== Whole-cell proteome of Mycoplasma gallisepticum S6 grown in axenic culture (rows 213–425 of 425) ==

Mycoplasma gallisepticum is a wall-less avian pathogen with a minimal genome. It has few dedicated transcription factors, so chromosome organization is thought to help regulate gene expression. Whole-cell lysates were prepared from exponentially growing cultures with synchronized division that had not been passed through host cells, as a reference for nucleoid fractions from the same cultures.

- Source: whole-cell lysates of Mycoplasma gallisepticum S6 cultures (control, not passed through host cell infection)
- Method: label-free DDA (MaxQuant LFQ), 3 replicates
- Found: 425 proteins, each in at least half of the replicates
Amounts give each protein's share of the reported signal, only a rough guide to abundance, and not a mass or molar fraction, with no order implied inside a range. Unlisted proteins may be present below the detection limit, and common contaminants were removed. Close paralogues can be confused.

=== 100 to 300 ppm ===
- Alanine--tRNA ligase (alaS) [A0A0F6CK17]
- Arginine deiminase (arcA_2) [A0A0F6CKU3]
- F0F1 ATP synthase subunit alpha (atpA) [A0A0F6CLD7]
- F0F1 ATP synthase subunit beta (atpD_2) [A0A0F6CLD8]
- Chaperone protein DnaJ (dnaJ_2) [A0A0F6CK44]
- ABC transporter permease (dppB) [A0A0F6CL11]
- Nuclease (GCW_00175) [A0A0F6CJT8]
- Peptidase S8 (GCW_00525) [A0A0F6CJZ7]
- Uncharacterized protein (GCW_00650) [A0A0F6CK13]
- Uncharacterized protein (GCW_00840) [A0A0F6CK43]
- HAD family hydrolase (GCW_01555) [A0A0F6CKE2]
- VlhA.5.02 variable lipoprotein family protein (GCW_01920) [A0A0F6CKK4]
- VlhA.1.01 variable lipoprotein family protein (GCW_01960) [A0A0F6CKK7]
- dUTPase (GCW_02035) [A0A0F6CKM1]
- Type I restriction enzyme R Protein (GCW_02365) [A0A0F6CKS0]
- VlhA.1.05 variable lipoprotein family protein (GCW_02430) [A0A0F6CKS4]
- VlhA.1.01 variable lipoprotein family protein (GCW_02455) [A0A0F6CKS6]
- Transmembrane protein (GCW_02515) [A0A0F6CKT6]
- RNA helicase (GCW_02855) [A0A0F6CKZ4]
- Histidine triad nucleotide-binding protein (GCW_02870) [A0A0F6CKZ7]
- DUF31 domain-containing protein (GCW_03070) [A0A0F6CL28]
- Haloacid dehalogenase (GCW_03120) [A0A0F6CL37]
- VlhA.3.06 variable lipoprotein family protein (GCW_03370) [A0A0F6CL81]
- Mutator family transposase (GCW_03645) [A0A0F6CLD2]
- DUF31 putative peptidase (GCW_03690) [A0A0F6CLE0]
- ATPase AAA (GCW_03805) [A0A0F6CLF9]
- M-domain IgG blocking protein (GCW_03885) [A0A0F6CLH0]
- M-domain IgG blocking protein (GCW_03990) [A0A0F6CLI3]
- Uncharacterized protein (GCW_04035) [A0A0F6CLJ0]
- Mycoplasma lipoprotein C-terminal domain-containing protein (GCW_91202) [A0A0F6CLW2]
- Glycerol-3-phosphate dehydrogenase (glpO) [A0A0F6CJS3]
- Serine hydroxymethyltransferase (glyA) [A0A0F6CKG0]
- 10 kDa chaperonin (groES) [A0A0F6CKX0]
- Isoleucine--tRNA ligase (ileS) [A0A0F6CKI7]
- Dihydrolipoyl dehydrogenase (lpd) [A0A0F6CKX4]
- Methionine--tRNA ligase (metG_2) [A0A0F6CK50]
- Aminopeptidase (pepC_1) [A0A0F6CKT7]
- Glucose-6-phosphate isomerase (pgi) [A0A0F6CLB9]
- Spermidine/putrescine import ATP-binding protein PotA (potA) [A0A0F6CKW3]
- Ribonuclease R (rnr) [A0A0F6CKV3]
- 50S ribosomal protein L9 (rplI) [A0A0F6CL96]
- 50S ribosomal protein L14 (rplN) [A0A0F6CJW4]
- 50S ribosomal protein L15 (rplO) [A0A0F6CJX2]
- 30S ribosomal protein S3 (rpsC) [A0A0F6CJW0]
- Chromosome partition protein Smc (smc) [A0A0F6CLV7]
- Fe-S cluster assembly protein SufB (sufB) [A0A0F6CKF1]
- ABC transporter ATP-binding protein (sufC) [A0A0F6CKE7]
- Thymidine kinase (tdk) [A0A0F6CLE4]
- Tyrosine--tRNA ligase (tyrS) [A0A0F6CKF9]
- VlhA.3.07 (vlhA.3.07) [A0A0F6CLV9]
- UPF0122 protein GCW_01005 (ylxM) [A0A0F6CK61]

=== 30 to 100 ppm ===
- Acetate kinase (ackA) [A0A0F6CKX9]
- Adenylate kinase (adk) [A0A0F6CJX4]
- Arginine deiminase (arcA_1) [A0A0F6CKJ6]
- Energy-coupling factor transporter ATP-binding protein EcfA (cbiO) [A0A0F6CL65]
- Cysteine--tRNA ligase (cysS) [A0A0F6CLF7]
- Uncharacterized protein, DegV family (degV) [A0A0F6CLW5]
- Deoxyribose-phosphate aldolase (deoC_2) [A0A0F6CL72]
- Chromosomal replication initiator protein DnaA (dnaA) [A0A0F6CJR5]
- DNA primase (dnaG) [A0A0F6CKP4]
- DNA polymerase III subunit gamma/tau (dnaX) [A0A0F6CL85]
- Peptide ABC transporter ATP-binding protein (dppF) [A0A0F6CL02]
- Elongation factor P (efp) [A0A0F6CL01]
- Mutator family transposase (GCW_00580) [A0A0F6CK03]
- Beta-galactosidase (GCW_00715) [A0A0F6CK25]
- Glutamine amidotransferase (GCW_00905) [A0A0F6CK54]
- Peptidase S8 (GCW_00960) [A0A0F6CK55]
- Uncharacterized protein (GCW_01100) [A0A0F6CK80]
- VlhA.1.01 variable lipoprotein family protein (GCW_01155) [A0A0F6CK86]
- VlhA.3.08 variable lipoprotein family protein (GCW_01170) [A0A0F6CK88]
- Esterase (GCW_01235) [A0A0F6CK96]
- Uncharacterized protein (GCW_01385) [A0A0F6CKB9]
- IgG-blocking protein M (GCW_01420) [A0A0F6CKC6]
- M42 glutamyl-aminopeptidase family protein (GCW_01520) [A0A0F6CKD5]
- VlhA.1.01 variable lipoprotein family protein (GCW_01930) [A0A0F6CKK5]
- ABC transporter ATP-binding protein (GCW_02115) [A0A0F6CKN2]
- Nitrogen fixation protein (GCW_02170) [A0A0F6CKN9]
- NGG1p interacting factor 3 (GCW_02180) [A0A0F6CKP1]
- Lipoprotein (GCW_02285) [A0A0F6CLN7]
- XRE family transcriptional regulator (GCW_02350) [A0A0F6CKR7]
- VlhA.1.02 variable lipoprotein family protein (GCW_02405) [A0A0F6CKS2]
- Phospholipid-binding protein (GCW_02490) [A0A0F6CKT1]
- 2,5-diketo-D-gluconic acid reductase (GCW_02500) [A0A0F6CKT3]
- Uncharacterized protein (GCW_02535) [A0A0F6CKU0]
- Xaa-Pro aminopeptidase (GCW_02540) [A0A0F6CKU1]
- Uncharacterized protein (GCW_02805) [A0A0F6CKY7]
- Septation ring formation regulator (GCW_03415) [A0A0F6CL89]
- Serine/threonine protein kinase (GCW_03585) [A0A0F6CLC1]
- Uncharacterized protein (GCW_03625) [A0A0F6CLC8]
- Peptidase S8 (GCW_03800) [A0A0F6CLF8]
- Uncharacterized protein (GCW_03845) [A0A0F6CLG5]
- Helicase SNF2 (GCW_03935) [A0A0F6CLH7]
- Uncharacterized protein (GCW_03940) [A0A0F6CLH8]
- Aldehyde dehydrogenase (GCW_04000) [A0A0F6CLI4]
- Aromatic cluster surface protein (GCW_90556) [A0A0F6CLT8]
- Mycoplasma lipoprotein central domain-containing protein (GCW_91421) [A0A0F6CLW6]
- Glutamate--tRNA ligase (gltX) [A0A0F6CLI6]
- Glycine--tRNA ligase (glyS) [A0A0F6CKP5]
- Hypoxanthine phosphoribosyltransferase (hpt) [A0A0F6CJT0]
- Translation initiation factor IF-2 (infB) [A0A0F6CK10]
- Translation initiation factor IF-3 (infC) [A0A0F6CKL8]
- 2-C-methyl-D-erythritol 2,4-cyclodiphosphate synthase (ispF) [A0A0F6CLS8]
- 4-hydroxy-3-methylbut-2-en-1-yl diphosphate synthase (flavodoxin) (ispG) [A0A0F6CKG5]
- Lipoprotein signal peptidase (lspA) [A0A0F6CK94]
- Lysine--tRNA ligase (lysS) [A0A0F6CJX8]
- Ribonucleoside-diphosphate reductase (nrdA) [A0A0F6CJU8]
- Transcription termination/antitermination protein NusG (nusG) [A0A0F6CLC9]
- Chromosome partitioning protein ParA (parA) [A0A0F6CJR4]
- 6-phosphofructokinase (pfkA) [A0A0F6CKX2]
- Phosphate ABC transporter (phoU) [A0A0F6CJU7]
- Ribosome-binding factor A (rbfA) [A0A0F6CK11]
- Ribonuclease J (rnj) [A0A0F6CJS6]
- Ribonuclease Y (rny) [A0A0F6CKW5]
- 50S ribosomal protein L33 (rpl33) [A0A0F6CLD1]
- 50S ribosomal protein L16 (rplP) [A0A0F6CJW1]
- 50S ribosomal protein L21 (rplU) [A0A0F6CKM4]
- 50S ribosomal protein L24 (rplX) [A0A0F6CJW5]
- 30S ribosomal protein S11 (rpsK) [A0A0F6CLB2]
- 30S ribosomal protein S14 type Z (rpsN) [A0A0F6CJW7]
- Probable tRNA sulfurtransferase (thiI) [A0A0F6CKZ1]
- Uracil phosphoribosyltransferase (upp) [A0A0F6CKG6]

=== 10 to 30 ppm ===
- Aspartate--ammonia ligase (asnA) [A0A0F6CLA0]
- ATP synthase epsilon chain (atpC) [A0A0F6CKH6]
- ATP synthase gamma chain (atpG) [A0A0F6CKH4]
- Cytidine deaminase (cdd) [A0A0F6CL70]
- Phosphohexomutase/phosphomannomutase (cpsG) [A0A0F6CL69]
- Purine-nucleoside phosphorylase (deoD) [A0A0F6CL73]
- GTPase Der (der) [A0A0F6CK51]
- Diadenylate cyclase (disA) [A0A0F6CKV2]
- DNA helicase (dnaB) [A0A0F6CL95]
- DNA polymerase III subunit beta (dnaN) [A0A0F6CLJ8]
- 5-3 exonuclease (exo) [A0A0F6CKB5]
- Flavodoxin (fldA) [A0A0F6CKI8]
- PTS fructose transporter subunit IIABC (fruA) [A0A0F6CLE9]
- Cell division protein FtsK (ftsK) [A0A0F6CJY5]
- Signal recognition particle receptor FtsY (ftsY) [A0A0F6CK60]
- Aspartyl/glutamyl-tRNA(Asn/Gln) amidotransferase subunit B (gatB) [A0A0F6CL90]
- mRNA degradation ribonucleases J1/J2 (GCW_00450) [A0A0F6CJY4]
- Aromatic cluster surface protein (GCW_00555) [A0A0F6CK00]
- Uncharacterized protein (GCW_00625) [A0A0F6CLL0]
- VlhA.1.01 variable lipoprotein family protein (GCW_01195) [A0A0F6CK90]
- Sugar ABC transporter ATP-binding protein (GCW_01430) [A0A0F6CKC7]
- DUF31 domain-containing protein (GCW_01705) [A0A0F6CKG7]
- PD-(D/E)XK endonuclease-like domain-containing protein (GCW_01870) [A0A0F6CKJ5]
- Uncharacterized protein (GCW_02165) [A0A0F6CKN8]
- Phage abortive infection protein (GCW_02370) [A0A0F6CLN9]
- Deoxyguanosine kinase (GCW_02775) [A0A0F6CKY2]
- ER membrane protein SH3, eukaryotic protein (GCW_02875) [A0A0F6CKZ8]
- DUF2714 domain-containing protein (GCW_03655) [A0A0F6CLD3]
- DUF31 domain-containing protein (GCW_03685) [A0A0F6CLD9]
- Uncharacterized protein (GCW_03750) [A0A0F6CLF1]
- Uncharacterized protein (GCW_03835) [A0A0F6CLG3]
- Uncharacterized protein (GCW_03850) [A0A0F6CLG6]
- Procyclic acidic repetitive protein (PARP), M-domain IgG blocking protein (GCW_03945) [A0A0F6CLH9]
- Procyclic acidic repetitive protein, M-domain IgG blocking protein (GCW_03985) [A0A0F6CLI2]
- S-adenosylmethionine synthetase (GCW_92659) [A0A0F6CM10]
- Guanylate kinase (gmk) [A0A0F6CLC3]
- Glycerol-3-phosphate dehydrogenase (gpsA) [A0A0F6CKF3]
- HPr kinase/phosphorylase (hprK) [A0A0F6CLI9]
- Heat-inducible transcription repressor HrcA (hrcA) [A0A0F6CKL5]
- Nuclease (mnuA) [A0A0F6CJS1]
- Formamidopyrimidine-DNA glycosylase (mutM) [A0A0F6CKB6]
- Probable nicotinate-nucleotide adenylyltransferase (nadD) [A0A0F6CKR1]
- Transcription termination factor NusB (nusB) [A0A0F6CKZ9]
- PP2C-like serine/threonine protein phosphatase (ptc1) [A0A0F6CLC2]
- PTS sugar transporter subunit IIA (ptsG_2) [A0A0F6CL34]
- Glyceraldehyde-3-phosphate dehydrogenase (putA) [A0A0F6CK30]
- Uridylate kinase (pyrH) [A0A0F6CJZ0]
- Ribonuclease (rnhC) [A0A0F6CLZ3]
- ATP-binding cassette domain of the transporters involved in export of lipoprotein and macrolide, and cell division protein (salX) [A0A0F6CLX0]
- Tryptophan--tRNA ligase (trpS) [A0A0F6CL36]
- Ferredoxin--NADP reductase (trxB_1) [A0A0F6CKJ7]
- Thioredoxin reductase (trxB_2) [A0A0F6CKV6]
- Preprotein translocase subunit YidC (yidC) [A0A0F6CJR8]

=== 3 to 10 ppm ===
- Aspartate--tRNA ligase (aspS) [A0A0F6CK74]
- ATP synthase subunit delta (atpH) [A0A0F6CKH2]
- Cytadherence protein B (crmB) [A0A0F6CK71]
- Molecular chaperone DnaJ (dnaJ_7) [A0A0F6CLJ7]
- DNA-binding ferritin-like protein (dps) [A0A0F6CK83]
- Signal recognition particle protein (ffh) [A0A0F6CKF8]
- Aspartyl/glutamyl-tRNA amidotransferase subunitA (gatA) [A0A0F6CL91]
- DUF2470 domain-containing protein (GCW_00420) [A0A0F6CJY0]
- Heavy metal transporter CzcA (GCW_00510) [A0A0F6CJZ5]
- Dehydratase (GCW_01775) [A0A0F6CKH8]
- DUF3196 domain-containing protein (GCW_02095) [A0A0F6CKM8]
- Calcineurin-like phosphoesterase (GCW_02135) [A0A0F6CKN3]
- SAM-dependent methyltransferase (GCW_02185) [A0A0F6CKP2]
- VlhA.1.01 variable lipoprotein family protein (GCW_02390) [A0A0F6CKS1]
- VlhA.1.01 variable lipoprotein family protein (GCW_02440) [A0A0F6CKS5]
- GntR family HTH transcriptional regulator (GCW_02645) [A0A0F6CKV7]
- AAA_31 domain-containing protein (GCW_03620) [A0A0F6CLC7]
- Metal-dependent phosphohydrolase (GCW_04005) [A0A0F6CLI5]
- Heme chaperone HemW (GCW_90995) [A0A0F6CLV5]
- DNA polymerase III subunit delta (holB) [A0A0F6CLJ2]
- Ribosomal RNA small subunit methyltransferase A (ksgA) [A0A0F6CJR9]
- Choline kinase (licA) [A0A0F6CK67]
- DNA topoisomerase (ATP-hydrolyzing) (parC) [A0A0F6CKR3]
- DNA topoisomerase 4 subunit B (parE) [A0A0F6CKR4]
- Peptide chain release factor 1 (prfA) [A0A0F6CK32]
- Proline--tRNA ligase (proS) [A0A0F6CKA4]
- Phosphate import ATP-binding protein PstB (pstB) [A0A0F6CJU6]
- Ribose 5-phosphate isomerase (rpiB) [A0A0F6CK35]
- Protein translocase subunit SecY (secY) [A0A0F6CJX3]
- Regulatory protein (spxA) [A0A0F6CL35]
- Threonine--tRNA ligase (thrS) [A0A0F6CK64]
- Thymidylate synthase (thyA) [A0A0F6CJV1]
- Transketolase (tktA_2) [A0A0F6CL58]
- UvrABC system protein B (uvrB) [A0A0F6CJU3]
- Valine--tRNA ligase (valS) [A0A0F6CL55]

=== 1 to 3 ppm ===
- Lipoate--protein ligase (lplA) [A0A0F6CKX3]
- Phosphate acyltransferase (plsX) [A0A0F6CKY5]
- CTP synthase (pyrG) [A0A0F6CK76]
- Probable cell division protein WhiA (whiA) [A0A0F6CKV5]